# ROHU_012048 Enoyl-CoA hydratase, Labeo rohita

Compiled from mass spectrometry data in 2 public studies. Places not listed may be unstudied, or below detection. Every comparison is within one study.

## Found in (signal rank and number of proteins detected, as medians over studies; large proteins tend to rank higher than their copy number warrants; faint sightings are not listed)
kidney  #57 of 820 (1 study)
intestine  #160 of 2000 (1 study)
kidney (Labeo rohita with Edwardsiella tarda)  #180 of 660 (1 study)